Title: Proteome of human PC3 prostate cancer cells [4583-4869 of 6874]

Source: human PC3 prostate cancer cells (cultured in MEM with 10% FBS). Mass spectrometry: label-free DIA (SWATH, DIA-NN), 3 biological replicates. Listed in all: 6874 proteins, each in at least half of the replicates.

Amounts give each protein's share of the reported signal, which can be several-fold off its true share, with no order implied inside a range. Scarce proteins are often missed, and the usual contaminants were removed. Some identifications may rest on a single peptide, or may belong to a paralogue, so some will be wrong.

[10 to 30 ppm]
Gene	Protein name
AASS	Alpha-aminoadipic semialdehyde synthase, mitochondrial
ABRAXAS2	BRISC complex subunit Abraxas 2
ABT1	Activator of basal transcription 1
ACYP2	Acylphosphatase-2
AFG2B	ATPase family gene 2 protein homolog B
AHR	Aryl hydrocarbon receptor
ANKRD35	Ankyrin repeat domain-containing protein 35
AP5Z1	AP-5 complex subunit zeta-1
APOBEC3G	DNA dC->dU-editing enzyme APOBEC-3G
ARFRP1	ADP-ribosylation factor-related protein 1
ASRGL1	Isoaspartyl peptidase/L-asparaginase
ATE1	Arginyl-tRNA--protein transferase 1
ATG101	Autophagy-related protein 101
ATXN3	Ataxin-3
B3GALNT1	UDP-GalNAc:beta-1,3-N-acetylgalactosaminyltransferase 1
BANF1	Barrier-to-autointegration factor
BNIP2	BCL2/adenovirus E1B 19 kDa protein-interacting protein 2
BRAP	BRCA1-associated protein
BRD2	Bromodomain-containing protein 2
BTAF1	TATA-binding protein-associated factor 172
C1orf52	UPF0690 protein C1orf52
C2orf49	Ashwin
C4A/C4B	Complement C4-A
CAMSAP3	Calmodulin-regulated spectrin-associated protein 3
CASP2	Caspase-2
CCDC9	Coiled-coil domain-containing protein 9
CCM2	Cerebral cavernous malformations 2 protein
CCNT1	Cyclin-T1
CDAN1	Codanin-1
CDC34	Ubiquitin-conjugating enzyme E2 R1
CDKAL1	Threonylcarbamoyladenosine tRNA methylthiotransferase
CELF3	CUGBP Elav-like family member 3
CENPB	Major centromere autoantigen B
CEP85L	Centrosomal protein of 85 kDa-like
CHD3	Chromodomain-helicase-DNA-binding protein 3
CHPF	Chondroitin sulfate synthase 2
CHST14	Carbohydrate sulfotransferase 14
CLMN	Calmin
CNNM3	Metal transporter CNNM3
CNOT11	CCR4-NOT transcription complex subunit 11
CNST	Consortin
COQ9	Ubiquinone biosynthesis protein COQ9, mitochondrial
CSNK1G3	Casein kinase I isoform gamma-3
CTDNEP1	CTD nuclear envelope phosphatase 1
CTSF	Cathepsin F
CTTNBP2NL	CTTNBP2 N-terminal-like protein
CYP20A1	Cytochrome P450 20A1
CYSTM1	Cysteine-rich and transmembrane domain-containing protein 1
DAPK1	Death-associated protein kinase 1
DCAF6	DDB1- and CUL4-associated factor 6
DDB2	DNA damage-binding protein 2
DDI2	Protein DDI1 homolog 2
DDX51	ATP-dependent RNA helicase DDX51
DHX40	Probable ATP-dependent RNA helicase DHX40
DNAH9	Dynein axonemal heavy chain 9
DNAJC5	DnaJ homolog subfamily C member 5
DOHH	Deoxyhypusine hydroxylase
DPH2	2-(3-amino-3-carboxypropyl)histidine synthase subunit 2
DTNB	Dystrobrevin beta
DYNC2H1	Cytoplasmic dynein 2 heavy chain 1
ENOSF1	Mitochondrial enolase superfamily member 1
EPDR1	Mammalian ependymin-related protein 1
EPN2	Epsin-2
ERLEC1	Endoplasmic reticulum lectin 1
EYA3	Protein phosphatase EYA3
F2RL1	Proteinase-activated receptor 2
FAM107B	Protein FAM107B
FAM118B	Protein FAM118B
FAM120B	Constitutive coactivator of peroxisome proliferator-activated receptor gamma
FAM241B	Protein FAM241B
FAM32A	Protein FAM32A
FAM98C	Protein FAM98C
FBXO7	F-box only protein 7
FDX2	Ferredoxin-2, mitochondrial
FNBP4	Formin-binding protein 4
FOXK2	Forkhead box protein K2
FRMD8	FERM domain-containing protein 8
FTSJ1	tRNA (cytidine(32)/guanosine(34)-2'-O)-methyltransferase
FXN	Frataxin, mitochondrial
GATAD2B	Transcriptional repressor p66-beta
GFER	FAD-linked sulfhydryl oxidase ALR
GFOD2	Glucose-fructose oxidoreductase domain-containing protein 2
GLDC	Glycine dehydrogenase (decarboxylating), mitochondrial
GLE1	mRNA export factor GLE1
GLMN	Glomulin
GNB1L	Guanine nucleotide-binding protein subunit beta-like protein 1
GNL3L	Guanine nucleotide-binding protein-like 3-like protein
GPAM	Glycerol-3-phosphate acyltransferase 1, mitochondrial
GRB10	Growth factor receptor-bound protein 10
GTF2A2	Transcription initiation factor IIA subunit 2
GTF2E1	General transcription factor IIE subunit 1
GTPBP10	GTP-binding protein 10
H1-4	Histone H1.4
HABP4	Intracellular hyaluronan-binding protein 4
HAUS5	HAUS augmin-like complex subunit 5
HAUS6	HAUS augmin-like complex subunit 6
HAUS8	HAUS augmin-like complex subunit 8
HCLS1	Hematopoietic lineage cell-specific protein
HIKESHI	Protein Hikeshi
HMMR	Hyaluronan mediated motility receptor
HOOK3	Protein Hook homolog 3
IFI16	Gamma-interferon-inducible protein 16
IFIH1	Interferon-induced helicase C domain-containing protein 1
IKBKB	Inhibitor of nuclear factor kappa-B kinase subunit beta
INPP1	Inositol polyphosphate 1-phosphatase
INTS14	Integrator complex subunit 14
INTS9	Integrator complex subunit 9
ITGA5	Integrin alpha-5
ITGAV	Integrin alpha-V
ITM2C	Integral membrane protein 2C
ITPK1	Inositol-tetrakisphosphate 1-kinase
ITSN1	Intersectin-1
JPT2	Jupiter microtubule associated homolog 2
KIF18B	Kinesin-like protein KIF18B
KIF3A	Kinesin-like protein KIF3A
KIF4A	Chromosome-associated kinesin KIF4A
KTI12	Protein KTI12 homolog
LOXL1	Lysyl oxidase homolog 1
LPIN2	Phosphatidate phosphatase LPIN2
LRSAM1	E3 ubiquitin-protein ligase LRSAM1
MAN1A2	Mannosyl-oligosaccharide 1,2-alpha-mannosidase IB
MAP2	Microtubule-associated protein 2
MAPRE2	Microtubule-associated protein RP/EB family member 2
MCAM	Cell surface glycoprotein MUC18
MDN1	Midasin
MED1	Mediator of RNA polymerase II transcription subunit 1
MED16	Mediator of RNA polymerase II transcription subunit 16
MED23	Mediator of RNA polymerase II transcription subunit 23
METTL14	N(6)-adenosine-methyltransferase non-catalytic subunit METTL14
METTL3	N(6)-adenosine-methyltransferase catalytic subunit METTL3
METTL5	rRNA N(6)-adenosine-methyltransferase METTL5
MEX3C	RNA-binding E3 ubiquitin-protein ligase MEX3C
MFSD1	Lysosomal dipeptide transporter MFSD1
MICALL2	MICAL-like protein 2
MLLT1	Protein ENL
MLYCD	Malonyl-CoA decarboxylase, mitochondrial
MPC2	Mitochondrial pyruvate carrier 2
MRM3	rRNA methyltransferase 3, mitochondrial
MRPS18C	Small ribosomal subunit protein bS18m
MSH3	DNA mismatch repair protein Msh3
MSMO1	Methylsterol monooxygenase 1
MT-ND4	NADH-ubiquinone oxidoreductase chain 4
MTA3	Metastasis-associated protein MTA3
MTCL1	Microtubule cross-linking factor 1
MTERF3	Transcription termination factor 3, mitochondrial
MTMR6	Phosphatidylinositol-3,5-bisphosphate 3-phosphatase MTMR6
MUL1	Mitochondrial ubiquitin ligase activator of NFKB 1
MVB12A	Multivesicular body subunit 12A
NELFA	Negative elongation factor A
NEPRO	Nucleolus and neural progenitor protein
NGDN	Neuroguidin
NLE1	Notchless protein homolog 1
NMT2	Glycylpeptide N-tetradecanoyltransferase 2
NOP10	H/ACA ribonucleoprotein complex subunit 3
NUSAP1	Nucleolar and spindle-associated protein 1
OARD1	ADP-ribose glycohydrolase OARD1
ODC1	Ornithine decarboxylase
OGFOD1	Prolyl 3-hydroxylase OGFOD1
OGFOD3	2-oxoglutarate and iron-dependent oxygenase domain-containing protein 3
ORC2	Origin recognition complex subunit 2
OSGEPL1	tRNA N6-adenosine threonylcarbamoyltransferase, mitochondrial
OTUD4	OTU domain-containing protein 4
OTUD7B	OTU domain-containing protein 7B
PARS2	Probable proline--tRNA ligase, mitochondrial
PARVB	Beta-parvin
PCBD2	Pterin-4-alpha-carbinolamine dehydratase 2
PDCD4	Programmed cell death protein 4
PDRG1	p53 and DNA damage-regulated protein 1
PDZD8	PDZ domain-containing protein 8
PEG10	Retrotransposon-derived protein PEG10
PEX1	Peroxisomal ATPase PEX1
PFDN5	Prefoldin subunit 5
PHLDA1	Pleckstrin homology-like domain family A member 1
PIEZO1	Piezo-type mechanosensitive ion channel component 1
PIGX	GPI alpha-1,4-mannosyltransferase I, stabilizing subunit
PIK3R2	Phosphatidylinositol 3-kinase regulatory subunit beta
PLD2	Phospholipase D2
PNPLA8	Calcium-independent phospholipase A2-gamma
POLD3	DNA polymerase delta subunit 3
POLG	DNA polymerase subunit gamma-1
POLR1F	DNA-directed RNA polymerase I subunit RPA43
POLR2D	DNA-directed RNA polymerase II subunit RPB4
POM121	Nuclear envelope pore membrane protein POM 121
POM121C	Nuclear envelope pore membrane protein POM 121C
PPP2R2D	Serine/threonine-protein phosphatase 2A 55 kDa regulatory subunit B delta isoform
PPP3R1	Calcineurin subunit B type 1
PPP4R3B	Serine/threonine-protein phosphatase 4 regulatory subunit 3B
PPTC7	Protein phosphatase PTC7 homolog
PPWD1	Peptidylprolyl isomerase domain and WD repeat-containing protein 1
PRIM2	DNA primase large subunit
PRKAA2	5'-AMP-activated protein kinase catalytic subunit alpha-2
PRKD1	Serine/threonine-protein kinase D1
PTCD1	Pentatricopeptide repeat-containing protein 1, mitochondrial
PTCD2	Pentatricopeptide repeat-containing protein 2, mitochondrial
PTPRA	Receptor-type tyrosine-protein phosphatase alpha
PTRH1	Peptidyl-tRNA hydrolase
PUM2	Pumilio homolog 2
RAB24	Ras-related protein Rab-24
RBM34	RNA-binding protein 34
RMND1	Required for meiotic nuclear division protein 1 homolog
RMND5A	E3 ubiquitin-protein transferase RMND5A
RNASET2	Ribonuclease T2
RNF126	E3 ubiquitin-protein ligase RNF126
RPTOR	Regulatory-associated protein of mTOR
RSBN1	Lysine-specific demethylase 9
SACS	Sacsin
SAMD9L	Sterile alpha motif domain-containing protein 9-like
SCAF1	Splicing factor, arginine/serine-rich 19
SCAF11	Protein SCAF11
SCLY	Selenocysteine lyase
SECTM1	Secreted and transmembrane protein 1
SELENOT	Thioredoxin reductase-like selenoprotein T
SH3BP1	SH3 domain-binding protein 1
SH3BP5L	SH3 domain-binding protein 5-like
SH3D19	SH3 domain-containing protein 19
SHFL	Shiftless antiviral inhibitor of ribosomal frameshifting protein
SLC26A11	Sodium-independent sulfate anion transporter
SLC35B1	Solute carrier family 35 member B1
SLC37A3	Sugar phosphate exchanger 3
SLC43A3	Equilibrative nucleobase transporter 1
SLC44A1	Choline transporter-like protein 1
SMG1	Serine/threonine-protein kinase SMG1
SMG6	Telomerase-binding protein EST1A
SNX11	Sorting nexin-11
SNX14	Sorting nexin-14
SPAG7	Sperm-associated antigen 7
SPART	Spartin
SPG21	Maspardin
SPINT1	Kunitz-type protease inhibitor 1
SREK1	Splicing regulatory glutamine/lysine-rich protein 1
SSX2IP	Afadin- and alpha-actinin-binding protein
STIM2	Stromal interaction molecule 2
STK11IP	Serine/threonine-protein kinase 11-interacting protein
STXBP5	Syntaxin-binding protein 5
SUMF2	Inactive C-alpha-formylglycine-generating enzyme 2
SYNJ1	Synaptojanin-1
SYNRG	Synergin gamma
TBC1D22A	TBC1 domain family member 22A
TBC1D24	TBC1 domain family member 24
TBP	TATA-box-binding protein
TDG	G/T mismatch-specific thymine DNA glycosylase
THADA	tRNA (32-2'-O)-methyltransferase regulator THADA
THBS1	Thrombospondin-1
TLCD4	TLC domain-containing protein 4
TMEM238	Transmembrane protein 238
TMTC3	Protein O-mannosyl-transferase TMTC3
TOMM40L	Mitochondrial import receptor subunit TOM40B
TOP2B	DNA topoisomerase 2-beta
TOR1B	Torsin-1B
TOR4A	Torsin-4A
TRABD	TraB domain-containing protein
TRAPPC2/TRAPPC2B	Trafficking protein particle complex subunit 2
TRIM24	Transcription intermediary factor 1-alpha
TRIM5	Tripartite motif-containing protein 5
TRIM58	E3 ubiquitin-protein ligase TRIM58
TTC17	Tetratricopeptide repeat protein 17
TTI2	TELO2-interacting protein 2
TYK2	Non-receptor tyrosine-protein kinase TYK2
TYSND1	Peroxisomal leader peptide-processing protease
TYW5	tRNA wybutosine-synthesizing protein 5
UBAP2	Ubiquitin-associated protein 2
UCK1	Uridine-cytidine kinase 1
UNC119	Protein unc-119 homolog A
UNC13B	Protein unc-13 homolog B
UNK	RING finger protein unkempt homolog
USP13	Ubiquitin carboxyl-terminal hydrolase 13
USP33	Ubiquitin carboxyl-terminal hydrolase 33
USP34	Ubiquitin carboxyl-terminal hydrolase 34
USP9Y	Ubiquitin carboxyl-terminal hydrolase 9Y
UTP25	U3 small nucleolar RNA-associated protein 25 homolog
VANGL1	Vang-like protein 1
VMA12	Vacuolar ATPase assembly protein VMA12
VPS72	Vacuolar protein sorting-associated protein 72 homolog
WDR45B	WD repeat domain phosphoinositide-interacting protein 3
WDR75	WD repeat-containing protein 75
WDR81	WD repeat-containing protein 81
WDTC1	WD and tetratricopeptide repeats protein 1
WWTR1	WW domain-containing transcription regulator protein 1
XIAP	E3 ubiquitin-protein ligase XIAP
YOD1	Ubiquitin thioesterase OTU1
YTHDC1	YTH domain-containing protein 1
YTHDC2	3'-5' RNA helicase YTHDC2
ZC3H13	Zinc finger CCCH domain-containing protein 13
ZCCHC8	Zinc finger CCHC domain-containing protein 8
ZDHHC17	Palmitoyltransferase ZDHHC17
ZFYVE26	Zinc finger FYVE domain-containing protein 26
ZNF593	Zinc finger protein 593